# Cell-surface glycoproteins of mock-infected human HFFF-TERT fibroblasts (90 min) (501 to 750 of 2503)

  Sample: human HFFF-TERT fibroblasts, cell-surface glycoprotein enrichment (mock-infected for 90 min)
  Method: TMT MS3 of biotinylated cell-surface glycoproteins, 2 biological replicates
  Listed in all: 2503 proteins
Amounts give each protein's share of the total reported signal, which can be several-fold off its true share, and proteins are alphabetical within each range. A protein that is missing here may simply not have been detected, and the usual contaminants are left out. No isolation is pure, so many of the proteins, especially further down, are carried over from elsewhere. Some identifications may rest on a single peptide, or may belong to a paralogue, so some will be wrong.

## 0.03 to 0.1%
  Acetyl-CoA acetyltransferase, mitochondrial (ACAT1) [P24752]
  Bone morphogenetic protein receptor type-1A (BMPR1A) [P36894]
  eIF5-mimic protein 2 (BZW1) [Q7L1Q6]
  Claudin domain-containing protein 1 (CLDND1) [Q9NY35]
  2',3'-cyclic-nucleotide 3'-phosphodiesterase (CNP) [P09543]
  Macrophage colony-stimulating factor 1 (CSF1) [P09603]
  Guanine nucleotide-binding protein G(I)/G(S)/G(T) subunit beta-2 (GNB2) [P62879]
  HLA class I histocompatibility antigen, alpha chain F (HLA-F) [P30511]
  C-1-tetrahydrofolate synthase, cytoplasmic (MTHFD1) [P11586]
  Inactive N-acetylated-alpha-linked acidic dipeptidase-like protein 2 (NAALADL2) [Q58DX5]
  Oxytocin receptor (OXTR) [P30559]
  Protein disulfide-isomerase A6 (PDIA6) [Q15084]
  1-phosphatidylinositol 4,5-bisphosphate phosphodiesterase beta-3 (PLCB3) [Q01970]
  Protein kinase C alpha type (PRKCA) [P17252]
  RNA-binding protein 39 (RBM39) [Q14498]
  Ribonuclease inhibitor (RNH1) [P13489]
  Protein S100-A6 (S100A6) [P06703]
  Equilibrative nucleoside transporter 1 (SLC29A1) [Q99808]
  Solute carrier family 52, riboflavin transporter, member 2 (SLC52A2) [Q9HAB3]
  Sodium/hydrogen exchanger 6 (SLC9A6) [Q92581]
  Signal transducer and activator of transcription 1-alpha/beta (STAT1) [P42224]
  Thrombospondin-2 (THBS2) [P35442]
  Protein tweety homolog 3 (TTYH3) [Q9C0H2]
  Tubulin beta-6 chain (TUBB6) [Q9BUF5]

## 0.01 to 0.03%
  Phospholipid-transporting ATPase ABCA1 (ABCA1) [O95477]
  ATP-dependent translocase ABCB1 (ABCB1) [P08183]
  Atypical chemokine receptor 4 (ACKR4) [Q9NPB9]
  ATP-citrate synthase (ACLY) [P53396]
  Cytosolic acyl coenzyme A thioester hydrolase (ACOT7) [O00154]
  Disintegrin and metalloproteinase domain-containing protein 23 (ADAM23) [O75077]
  Adhesion G protein-coupled receptor E2 (ADGRE2) [Q9UHX3]
  Aldo-keto reductase family 1 member B1 (AKR1B1) [P15121]
  Mineralization regulator ANKH (ANKH) [Q9HCJ1]
  Annexin A5 (ANXA5) [P08758]
  Annexin A7 (ANXA7) [P20073]
  Diamine oxidase [copper-containing] (AOC1) [P19801]
  AP-2 complex subunit alpha-1 (AP2A1) [O95782]
  DNA repair nuclease/redox regulator APEX1 (APEX1) [P27695]
  Apoptosis inhibitor 5 (API5) [Q9BZZ5]
  Amyloid beta precursor like protein 2 (APLP2) [Q06481]
  Apolipoprotein E (APOE) [P02649]
  Coatomer subunit delta (ARCN1) [P48444]
  ADP-ribosylation factor 3 (ARF3) [P61204]
  Asparagine synthetase [glutamine-hydrolyzing] (ASNS) [P08243]
  Aspartyl/asparaginyl beta-hydroxylase (ASPH) [Q12797]
  Phospholipid-transporting ATPase IG (ATP11C) [Q8NB49]
  Sarcoplasmic/endoplasmic reticulum calcium ATPase 3 (ATP2A3) [Q93084]
  ATP synthase F(1) complex subunit alpha, mitochondrial (ATP5F1A) [P25705]
  Copper-transporting ATPase 1 (ATP7A) [Q04656]
  B2 bradykinin receptor (BDKRB2) [P30411]
  Bromodomain-containing protein 9 (BRD9) [Q9H8M2]
  ADP-ribosyl cyclase/cyclic ADP-ribose hydrolase 2 (BST1) [Q10588]
  Butyrophilin subfamily 3 member A1 (BTN3A1) [O00481]
  Butyrophilin subfamily 3 member A3 (BTN3A3) [O00478]
  eIF5-mimic protein 1 (BZW2) [Q9Y6E2]
  Complement C3 (C3) [P01024]
  Cullin-associated NEDD8-dissociated protein 2 (CAND2) [O75155]
  Adenylyl cyclase-associated protein 1 (CAP1) [Q01518]
  Calpain-2 catalytic subunit (CAPN2) [P17655]
  Calpain small subunit 1 (CAPNS1) [P04632]
  F-actin-capping protein subunit beta (CAPZB) [P47756]
  Caveolin-1 (CAV1) [Q03135]
  PAT complex subunit CCDC47 (CCDC47) [Q96A33]
  Coiled-coil domain-containing protein 80 (CCDC80) [Q76M96]
  CCN family member 1 (CCN1) [O00622]
  T-complex protein 1 subunit gamma (CCT3) [P49368]
  T-complex protein 1 subunit theta (CCT8) [P50990]
  Programmed cell death 1 ligand 1 (CD274) [Q9NZQ7]
  CD81 antigen (CD81) [P60033]
  Hsp90 co-chaperone Cdc37 (CDC37) [Q16543]
  Cell division control protein 42 homolog (CDC42) [P60953]
  Cyclin-dependent kinase 13 (CDK13) [Q14004]
  H(+)/Cl(-) exchange transporter 3 (CLCN3) [P51790]
  Clathrin heavy chain 1 (CLTC) [Q00610]
  Chemerin-like receptor 2 (CMKLR2) [P46091]
  Metal transporter CNNM4 (CNNM4) [Q6P4Q7]
  Coatomer subunit alpha (COPA) [P53621]
  Atrial natriuretic peptide-converting enzyme (CORIN) [Q9Y5Q5]
  Coronin-1C (CORO1C) [Q9ULV4]
  Copine-1 (CPNE1) [Q99829]
  Catenin alpha-2 (CTNNA2) [P26232]
  CTP synthase 1 (CTPS1) [P17812]
  Cytoplasmic FMR1-interacting protein 1 (CYFIP1) [Q7L576]
  Probable ATP-dependent RNA helicase DDX46 (DDX46) [Q7L014]
  Delta(24)-sterol reductase (DHCR24) [Q15392]
  7-dehydrocholesterol reductase (DHCR7) [Q9UBM7]
  Dedicator of cytokinesis protein 10 (DOCK10) [Q96BY6]
  Dihydropyrimidinase-related protein 2 (DPYSL2) [Q16555]
  Dihydropyrimidinase-related protein 3 (DPYSL3) [Q14195]
  Destrin (DSTN) [P60981]
  Elongation factor 1-beta (EEF1B2) [P24534]
  Elongation factor 1-delta (EEF1D) [P29692]
  EH domain-containing protein 4 (EHD4) [Q9H223]
  Eukaryotic translation initiation factor 3 subunit C-like protein (EIF3CL) [B5ME19]
  Eukaryotic translation initiation factor 4 gamma 1 (EIF4G1) [Q04637]
  Embigin (EMB) [Q6PCB8]
  Epithelial membrane protein 3 (EMP3) [P54852]
  Beta-enolase (ENO3) [P13929]
  Band 4.1-like protein 2 (EPB41L2) [O43491]
  Bifunctional glutamate/proline--tRNA ligase (EPRS1) [P07814]
  Endoplasmic reticulum aminopeptidase 1 (ERAP1) [Q9NZ08]
  Endoplasmic reticulum resident protein 44 (ERP44) [Q9BS26]
  Protein NOXP20 (FAM114A1) [Q8IWE2]
  Protein FAM171A1 (FAM171A1) [Q5VUB5]
  Fibrillin-2 (FBN2) [P35556]
  Peptidyl-prolyl cis-trans isomerase FKBP9 (FKBP9) [O95302]
  Protein FMC1 homolog (FMC1) [Q96HJ9]
  Frizzled-8 (FZD8) [Q9H461]
  Glucose-6-phosphate 1-dehydrogenase (G6PD) [P11413]
  Glycine--tRNA ligase (GARS1) [P41250]
  Lysosomal acid glucosylceramidase (GBA1) [P04062]
  1,4-alpha-glucan-branching enzyme (GBE1) [Q04446]
  Glutaminase kidney isoform, mitochondrial (GLS) [O94925]
  Guanine nucleotide-binding protein G(i) subunit alpha-3 (GNAI3) [P08754]
  Aspartate aminotransferase, mitochondrial (GOT2) [P00505]
  G-protein coupled receptor 161 (GPR161) [Q8N6U8]
  G-protein coupled receptor 68 (GPR68) [Q15743]
  Eukaryotic peptide chain release factor GTP-binding subunit ERF3A (GSPT1) [P15170]
  Glutathione S-transferase omega-1 (GSTO1) [P78417]
  Glycophorin-C (GYPC) [P04921]
  Hepatocyte growth factor activator serine protease (HGFAC) [Q04756]
  Heterogeneous nuclear ribonucleoprotein K (HNRNPK) [P61978]
  Heat shock protein beta-1 (HSPB1) [P04792]
  ICOS ligand (ICOSLG) [O75144]
  Insulin-like growth factor-binding protein 7 (IGFBP7) [Q16270]
  Interleukin-27 receptor subunit alpha (IL27RA) [Q6UWB1]
  Scaffold protein ILK (ILK) [Q13418]
  Junction plakoglobin (JUP) [P14923]
  Dyslexia-associated protein KIAA0319-like protein (KIAA0319L) [Q8IZA0]
  Kinesin-like protein KIF7 (KIF7) [Q2M1P5]
  Kin of IRRE-like protein 3 (KIRREL3) [Q8IZU9]
  Laminin subunit beta-1 (LAMB1) [P07942]
  Galectin-3 (LGALS3) [P17931]
  Leukemia inhibitory factor receptor (LIFR) [P42702]
  LIM and senescent cell antigen-like-containing domain protein 1 (LIMS1) [P48059]
  Prelamin-A/C (LMNA) [P02545]
  Leucine-rich repeats and immunoglobulin-like domains protein 1 (LRIG1) [Q96JA1]
  Low-density lipoprotein receptor-related protein 10 (LRP10) [Q7Z4F1]
  Alpha-2-macroglobulin receptor-associated protein (LRPAP1) [P30533]
  Volume-regulated anion channel subunit LRRC8A (LRRC8A) [Q8IWT6]
  Leukotriene A-4 hydrolase (LTA4H) [P09960]
  Luc7-like protein 3 (LUC7L3) [O95232]
  Mitogen-activated protein kinase 1 (MAPK1) [P28482]
  Major facilitator superfamily domain-containing protein 6 (MFSD6) [Q6ZSS7]
  MHC class I polypeptide-related sequence A (MICA) [Q29983]
  Macrophage migration inhibitory factor (MIF) [P14174]
  Unconventional myosin-Ib (MYO1B) [O43795]
  Myogenesis-regulating glycosidase (MYORG) [Q6NSJ0]
  Gamma-soluble NSF attachment protein (NAPG) [Q99747]
  Neural cell adhesion molecule 1 (NCAM1) [P13591]
  Protein kinase C-binding protein NELL2 (NELL2) [Q99435]
  Neuroligin-3 (NLGN3) [Q9NZ94]
  Neurogenic locus notch homolog protein 1 (NOTCH1) [P46531]
  NPC intracellular cholesterol transporter 1 (NPC1) [O15118]
  Puromycin-sensitive aminopeptidase (NPEPPS) [P55786]
  Nucleobindin-1 (NUCB1) [Q02818]
  Calcium release-activated calcium channel protein 1 (ORAI1) [Q96D31]
  Protein orai-3 (ORAI3) [Q9BRQ5]
  Prolyl 4-hydroxylase subunit alpha-1 (P4HA1) [P13674]
  Prolyl 4-hydroxylase subunit alpha-2 (P4HA2) [O15460]
  Protein PALS2 (PALS2) [Q9NZW5]
  Poly(rC)-binding protein 3 (PCBP3) [P57721]
  Propionyl-CoA carboxylase beta chain, mitochondrial (PCCB) [P05166]
  Protocadherin gamma-A10 (PCDHGA10) [Q9Y5H3]
  Protocadherin gamma-A6 (PCDHGA6) [Q9Y5G7]
  Phosphoenolpyruvate carboxykinase [GTP], mitochondrial (PCK2) [Q16822]
  Proliferating cell nuclear antigen (PCNA) [P12004]
  ATP-dependent 6-phosphofructokinase, liver type (PFKL) [P17858]
  6-phosphogluconate dehydrogenase, decarboxylating (PGD) [P52209]
  Phosphoglycerate kinase 2 (PGK2) [P07205]
  D-3-phosphoglycerate dehydrogenase (PHGDH) [O43175]
  Urokinase-type plasminogen activator (PLAU) [P00749]
  Plectin (PLEC) [Q15149]
  Plexin-C1 (PLXNC1) [O60486]
  Peroxiredoxin-4 (PRDX4) [Q13162]
  Pleiotrophin (PTN) [P21246]
  Tyrosine-protein phosphatase non-receptor type 11 (PTPN11) [Q06124]
  Glycogen phosphorylase, brain form (PYGB) [P11216]
  Ras-related protein Rab-13 (RAB13) [P51153]
  Ras-related protein Rab-18 (RAB18) [Q9NP72]
  Ras-related protein Rab-5C (RAB5C) [P51148]
  GTP-binding nuclear protein Ran (RAN) [P62826]
  Ras-related protein Rap-1A (RAP1A) [P62834]
  Arginine--tRNA ligase, cytoplasmic (RARS1) [P54136]
  Radixin (RDX) [P35241]
  Protein RER1 (RER1) [O15258]
  Rho-related GTP-binding protein RhoG (RHOG) [P84095]
  Rho-related GTP-binding protein RhoJ (RHOJ) [Q9H4E5]
  E3 ubiquitin-protein ligase RNF149 (RNF149) [Q8NC42]
  Large ribosomal subunit protein uL5 (RPL11) [P62913]
  Small ribosomal subunit protein eS12 (RPS12) [P25398]
  Small ribosomal subunit protein uS10 (RPS20) [P60866]
  Tyrosine-protein kinase RYK (RYK) [P34925]
  Protein S100-A10 (S100A10) [P60903]
  Protein S100-A11 (S100A11) [P31949]
  Sphingosine 1-phosphate receptor 5 (S1PR5) [Q9H228]
  Secretory carrier-associated membrane protein 3 (SCAMP3) [O14828]
  Scavenger receptor class B member 1 (SCARB1) [Q8WTV0]
  45 kDa calcium-binding protein (SDF4) [Q9BRK5]
  Protein transport protein Sec31A (SEC31A) [O94979]
  Semaphorin-7A (SEMA7A) [O75326]
  Septin-9 (SEPTIN9) [Q9UHD8]
  14-3-3 protein sigma (SFN) [P31947]
  Solute carrier family 12 member 5 (SLC12A5) [Q9H2X9]
  Sialin (SLC17A5) [Q9NRA2]
  Reduced folate transporter (SLC19A1) [P41440]
  Solute carrier family 22 member 4 (SLC22A4) [Q9H015]
  Tricarboxylate transport protein, mitochondrial (SLC25A1) [P53007]
  Mitochondrial adenyl nucleotide antiporter SLC25A24 (SLC25A24) [Q6NUK1]
  ADP/ATP translocase 4 (SLC25A31) [Q9H0C2]
  Equilibrative nucleoside transporter 2 (SLC29A2) [Q14542]
  Solute carrier family 2, facilitated glucose transporter member 10 (SLC2A10) [O95528]
  Cystine/glutamate transporter (SLC7A11) [Q9UPY5]
  Y+L amino acid transporter 2 (SLC7A6) [Q92536]
  Sodium/hydrogen exchanger 7 (SLC9A7) [Q96T83]
  Synaptosomal-associated protein 23 (SNAP23) [O00161]
  Sorting nexin-6 (SNX6) [Q9UNH7]
  Sortilin (SORT1) [Q99523]
  Signal peptide peptidase-like 2B (SPPL2B) [Q8TCT7]
  Lupus La protein (SSB) [P05455]
  Serine/threonine-protein kinase TAO3 (TAOK3) [Q9H2K8]
  Tudor domain-containing protein 6 (TDRD6) [O60522]
  Very-long-chain enoyl-CoA reductase (TECR) [Q9NZ01]
  Transmembrane emp24 domain-containing protein 9 (TMED9) [Q9BVK6]
  Transmembrane protein 154 (TMEM154) [Q6P9G4]
  Transmembrane protein 237 (TMEM237) [Q96Q45]
  Protein disulfide-isomerase TMX3 (TMX3) [Q96JJ7]
  Tumor necrosis factor receptor superfamily member 10B (TNFRSF10B) [O14763]
  Tumor necrosis factor receptor superfamily member 1A (TNFRSF1A) [P19438]
  Mitochondrial import receptor subunit TOM70 (TOMM70) [O94826]
  Two pore channel protein 1 (TPCN1) [Q9ULQ1]
  Tetraspanin-14 (TSPAN14) [Q8NG11]
  Tetraspanin-4 (TSPAN4) [O14817]
  Tetraspanin-6 (TSPAN6) [O43657]
  Tubulin alpha-1C chain (TUBA1C) [Q9BQE3]
  Tubulin beta chain (TUBB) [P07437]
  Tubulin beta-2A chain (TUBB2A) [Q13885]
  Elongation factor Tu, mitochondrial (TUFM) [P49411]
  Thioredoxin (TXN) [P10599]
  E3 ubiquitin-protein ligase UBR4 (UBR4) [Q5T4S7]
  UL16-binding protein 2 (ULBP2) [Q9BZM5]
  General vesicular transport factor p115 (USO1) [O60763]
  Transitional endoplasmic reticulum ATPase (VCP) [P55072]
  Very low-density lipoprotein receptor (VLDLR) [P98155]
  Vacuolar protein sorting-associated protein 35 (VPS35) [Q96QK1]
  X-ray repair cross-complementing protein 6 (XRCC6) [P12956]
  Protein YIPF5 (YIPF5) [Q969M3]
  Zinc finger CCCH-type antiviral protein 1 (ZC3HAV1) [Q7Z2W4]
  Zinc finger FYVE domain-containing protein 26 (ZFYVE26) [Q68DK2]
  Zyxin (ZYX) [Q15942]